## Mus musculus Eif4b, Eukaryotic translation initiation factor 4B (entries 1 to 205 of 617)

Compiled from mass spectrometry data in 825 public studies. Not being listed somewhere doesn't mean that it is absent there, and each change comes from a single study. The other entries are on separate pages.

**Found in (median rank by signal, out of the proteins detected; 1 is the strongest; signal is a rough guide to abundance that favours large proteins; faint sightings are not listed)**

- MH22a cells	#33 of 6300 (1 study)
- induced regulatory T cells	#32 of 3800 (1 study)
- activated CD4+ T cells	#86 of 4600 (2 studies, 70 to 100)
- BMA3.1A7 cells	#150 of 5500 (1 study)
- liver sinusoidal endothelial cells	#180 of 6500 (1 study)
- MEF cells	#160 of 5100 (1 study)
- kidney medullary cells	#160 of 4200 (1 study)
- skin fibroblasts	#210 of 5400 (1 study)
- pancreatic cancer cells	#240 of 7100 (1 study)
- reticulocytes	#130 of 2000 (1 study)
- MPC3 cells	#150 of 2500 (1 study)
- mast cells	#250 of 6600 (1 study)
- J774A.1 cells	#250 of 5900 (1 study)
- cardiac endothelial cells	#170 of 2100 (1 study)
- BV-2 cells	#300 of 6000 (5 studies, 130 to 740)
- lung tumor-derived cells	#170 of 1800 (1 study)
- MutuDC cells	#330 of 6400 (1 study)
- leukemia stem cells	#320 of 6100 (2 studies, 290 to 360)
- intestine	#360 of 7600 (3 studies, 240 to 640)
- blood progenitor cells	#380 of 8300 (1 study)
- mIMCD-3 cells	#300 of 5100 (2 studies, 170 to 440)
- pancreatic epithelial cells	#320 of 5400 (1 study)
- osteoclasts	#260 of 3400 (1 study)
- renal proximal tubule cells	#210 of 2000 (1 study)
- femur	#370 of 6200 (1 study)
- fibroblasts	#380 of 6400 (2 studies, 310 to 440)
- NIH-3T3 cells	#310 of 4300 (9 studies, middle half 230 to 420)
- LM3 cells	#370 of 5800 (1 study)
- MC3T3 cells	#110 of 480 (1 study)
- posterior presomitic mesoderm	#440 of 7400 (1 study)
- small cell lung cancer cells	#390 of 5700 (1 study)
- NSC-34 cells	#410 of 6300 (1 study)
- CLU177 cells	#340 of 4100 (1 study)
- Pfa1 cells	#340 of 4100 (1 study)
- RAW264.7 cells	#390 of 4900 (5 studies, 100 to 760)
- bone marrow inflammatory monocytes	#460 of 6700 (1 study)
- neuroblastoma tumor	#540 of 8200 (2 studies, 530 to 550)
- lymph node T cells	#500 of 7000 (1 study)
- hepatoma cells	#560 of 8600 (1 study)
- anterior presomitic mesoderm	#530 of 7500 (1 study)
- type II pneumocytes	#240 of 1600 (1 study)
- lineage-negative bone marrow cells	#390 of 4000 (1 study)
- neocortex	#440 of 5100 (1 study)
- mammary tumor cells	#320 of 2800 (2 studies, 290 to 360)
- CGR8 cells	#480 of 6000 (1 study)
- cortical neurons (Mus musculus with West Nile virus)	#430 of 4800 (1 study)
- orthotopic ovarian tumor	#190 of 930 (1 study)
- embryonic cerebral cortex	#490 of 6200 (2 studies, 470 to 500)
- AML12 cells	#400 of 4100 (3 studies, 270 to 710)
- large intestine	#530 of 7300 (1 study)
- spinal cord stem cell cultures	#440 of 4900 (1 study)
- somites	#540 of 7500 (1 study)
- E0771 cells	#490 of 6000 (1 study)
- CD8+ T cells	#510 of 6500 (15 studies, middle half 330 to 690)
- embryonic fibroblasts	#450 of 4800 (26 studies, middle half 280 to 680)
- IMG microglial cells	#570 of 7700 (2 studies, 460 to 680)
- tenocytes	#520 of 6200 (1 study)
- pluripotent stem cells	#550 of 7000 (1 study)
- head	#500 of 5800 (1 study)
- pelvis	#520 of 6100 (1 study)
- T cells	#470 of 5100 (4 studies, 230 to 710)
- cancer-associated fibroblasts	#500 of 5500 (1 study)
- immortalized bone marrow-derived macrophages	#450 of 4400 (5 studies, 280 to 490)
- bone marrow monocytes	#440 of 4100 (1 study)
- colon (Mus musculus with Citrobacter rodentium)	#470 of 4700 (1 study)
- LLC cells	#510 of 5500 (1 study)
- abscess interface (Mus musculus with Staphylococcus aureus)	#320 of 2200 (1 study)
- lung adenocarcinoma cells	#510 of 5500 (1 study)
- Hoxb8-FL cells	#350 of 2600 (1 study)
- naive CD8+ T cells	#480 of 4700 (2 studies, 390 to 580)
- peritoneal exudate cells	#490 of 4700 (1 study)
- C2C12 cells	#550 of 6100 (2 studies, 230 to 880)
- diaphragm	#560 of 6100 (1 study)
- preCFU-E bone marrow progenitors	#480 of 4400 (1 study)
- kidney abscess (Mus musculus with Staphylococcus aureus)	#330 of 2100 (1 study)
- forearm bone	#590 of 6400 (1 study)
- Neuro-2a cells	#530 of 5200 (4 studies, 310 to 970)
- naive CD4+ T cells	#430 of 3500 (4 studies, 99 to 980)
- thymus	#650 of 7800 (3 studies, 470 to 910)
- Pfa1 embryonic fibroblasts	#320 of 1900 (1 study)
- AML cells	#560 of 5600 (1 study)
- RIL-175 cells	#330 of 1900 (1 study)
- lung tumor	#540 of 5000 (2 studies, 400 to 680)
- sublingual gland	#480 of 3900 (1 study)
- midbrain	#550 of 5100 (1 study)
- gastruloids	#540 of 5000 (1 study)
- KPK cells	#470 of 3700 (1 study)
- embryonic stem cells	#550 of 4900 (26 studies, middle half 400 to 730)
- lens	#440 of 3100 (2 studies, 390 to 480)
- ovary	#650 of 6900 (2 studies, 540 to 770)
- muscle	#470 of 3500 (3 studies, 400 to 710)
- iKras PDAC cells	#570 of 5100 (1 study)
- Renca cells	#240 of 920 (1 study)
- submandibular gland	#500 of 3900 (1 study)
- spinal cord neural stem cells	#600 of 5400 (1 study)
- Th17 cells	#560 of 4600 (2 studies, 390 to 730)
- Th2 cells	#710 of 7200 (2 studies, 650 to 760)
- TtT/GF cells	#370 of 2000 (1 study)
- Paneth cells (Mus musculus with Salmonella enterica)	#580 of 4600 (1 study)
- pancreas	#590 of 4800 (4 studies, 310 to 640)
- Ba/F3 cells	#600 of 4900 (3 studies, 250 to 1100)
- neural progenitor cells	#420 of 2400 (3 studies, 360 to 720)
- B16-F10 cells	#740 of 7400 (1 study)
- cytotoxic T cells	#700 of 6600 (5 studies, 480 to 840)
- cultured hippocampal neurons	#580 of 4400 (1 study)
- pancreatic islets	#680 of 5900 (5 studies, 440 to 1100)
- gonadal adipose tissue	#710 of 6400 (1 study)
- intestinal organoids	#610 of 4600 (3 studies, 480 to 680)
- preMegE bone marrow progenitors	#600 of 4200 (1 study)
- striatum	#660 of 5100 (9 studies, middle half 590 to 810)
- Paneth cells	#630 of 4600 (1 study)
- embryo head	#800 of 7400 (1 study)
- spermatogonia	#720 of 5900 (2 studies, 350 to 1100)
- spleen	#740 of 6300 (12 studies, middle half 520 to 990)
- natural killer cells	#630 of 4600 (2 studies, 480 to 790)
- pancreatic cancer organoids	#670 of 5100 (1 study)
- cortico-hippocampal neurons	#590 of 3800 (1 study)
- blastocyst	#620 of 4200 (5 studies, 390 to 1100)
- neural stem cells	#580 of 3600 (4 studies, 350 to 770)
- embryo	#710 of 5400 (2 studies, 500 to 920)
- CD4+ T cells	#760 of 6100 (9 studies, middle half 710 to 860)
- cardiac outflow tract	#770 of 6200 (1 study)
- stomach	#860 of 7700 (3 studies, 760 to 930)
- forebrain excitatory neurons	#670 of 4700 (1 study)
- marginal zone B cells	#690 of 4900 (1 study)
- immortalized macrophages	#580 of 3400 (2 studies, 430 to 730)
- splenic marginal zone B cells	#700 of 4900 (1 study)
- monocytic MDSCs	#430 of 1900 (1 study)
- tendon	#610 of 3600 (1 study)
- forebrain	#700 of 4700 (2 studies, 640 to 760)
- GT1-7 cells	#620 of 3700 (1 study)
- primary myoblasts	#740 of 5000 (2 studies, 670 to 800)
- bone marrow	#690 of 4400 (4 studies, 640 to 1200)
- muscle-tendon junction	#610 of 3400 (1 study)
- B16 cells	#780 of 5600 (1 study)
- KP-1 cells	#630 of 3600 (1 study)
- mini-oocytes	#810 of 6000 (1 study)
- RAW264.7 cells (Mus musculus with Streptococcus suis)	#560 of 2800 (1 study)
- lacrimal gland	#400 of 1500 (1 study)
- LSK hematopoietic stem and progenitor cells	#410 of 1500 (1 study)
- Y1 cells	#620 of 3400 (1 study)
- prefrontal cortex	#800 of 5600 (4 studies, 490 to 1300)
- activated splenocytes	#760 of 5000 (1 study)
- small intestine	#830 of 6000 (2 studies, 230 to 1400)
- cerebral cortex	#740 of 4500 (15 studies, middle half 590 to 1100)
- hematopoietic stem cells	#430 of 1500 (3 studies, 410 to 1600)
- muscle stem cells	#840 of 5900 (2 studies, 340 to 1300)
- blood basophils	#680 of 3700 (1 study)
- retinal progenitor cells	#770 of 4700 (1 study)
- kidney glomerulus	#1100 of 8800 (1 study)
- primary hepatocytes	#800 of 4900 (2 studies, 550 to 1000)
- bEnd.3 cells	#830 of 5300 (2 studies, 590 to 1100)
- hematopoietic progenitor cells	#930 of 6600 (1 study)
- oocytes	#610 of 2800 (6 studies, 400 to 840)
- colonic mucus	#450 of 1500 (1 study)
- cerebellum	#700 of 3600 (11 studies, middle half 620 to 970)
- calvarial osteoblasts	#810 of 4800 (1 study)
- late 2-cell embryo	#850 of 5200 (2 studies, 790 to 900)
- bone marrow-derived macrophages	#780 of 4300 (12 studies, middle half 480 to 1000)
- hippocampal neurons	#1000 of 7300 (2 studies, 830 to 1200)
- γδT17 cells	#930 of 6100 (1 study)
- intestinal crypts	#730 of 3800 (2 studies, 210 to 1300)
- rectus femoris muscle	#620 of 2700 (1 study)
- cortical projection neurons	#460 of 1400 (1 study)
- ML-1 cells	#1000 of 7000 (1 study)
- glomeruli	#1200 of 9700 (1 study)
- neural retina	#970 of 6200 (2 studies, 920 to 1000)
- spermatocytes	#1000 of 7000 (1 study)
- MII oocytes	#900 of 5200 (2 studies, 900 to 910)
- ileum	#980 of 6100 (1 study)
- pancreatic beta cells	#650 of 2700 (2 studies, 470 to 840)
- thalamus	#900 of 5200 (2 studies, 790 to 1000)
- soleus muscle	#820 of 4200 (7 studies, 320 to 2000)
- cortical neurons	#880 of 4900 (9 studies, middle half 360 to 1400)
- nucleus pulposus	#830 of 4300 (1 study)
- reprogrammed hepatocytes	#790 of 3800 (1 study)
- bone marrow pro/pre-B cells	#820 of 4200 (1 study)
- muscle satellite cells	#660 of 2700 (1 study)
- distal colon	#990 of 6000 (1 study)
- late 1-cell embryo	#930 of 5200 (2 studies, 870 to 1000)
- proximal colon	#990 of 5900 (1 study)
- brain	#860 of 4400 (46 studies, middle half 620 to 1200)
- cecum	#840 of 4200 (1 study)
- NCU10K cells	#780 of 3600 (1 study)
- aorta	#860 of 4400 (3 studies, 660 to 2600)
- lung	#920 of 5000 (21 studies, middle half 710 to 1300)
- liver	#890 of 4600 (92 studies, middle half 650 to 1200)
- spleen T cells	#760 of 3300 (1 study)
- forepaw	#780 of 3500 (1 study)
- paw skin	#1100 of 6900 (2 studies, 1000 to 1200)
- heart left ventricle	#860 of 4200 (5 studies, 740 to 1300)
- cortical astrocytes	#1100 of 6500 (1 study)
- cultured microglia	#1100 of 7000 (1 study)
- spleen B cells	#1000 of 5900 (2 studies, 960 to 1100)
- activated B cells	#1200 of 7800 (2 studies, 440 to 1900)
- bone marrow neutrophils	#850 of 4000 (3 studies, 310 to 2800)
- Hoxb8 progenitor cells	#940 of 4800 (1 study)
- extensor digitorum longus muscle	#790 of 3400 (2 studies, 540 to 1000)
- N9 microglia	#1100 of 6300 (1 study)
- synovial fluid cells	#780 of 3100 (1 study)
- hepatocytes	#1000 of 5300 (4 studies, 180 to 1700)
- pre-B cells	#780 of 3000 (2 studies, 520 to 1000)
- cortical cultures	#740 of 2700 (2 studies, 170 to 1300)
- flexor digitorum brevis muscle	#580 of 1700 (1 study)
- blood myeloid cells	#1100 of 6000 (1 study)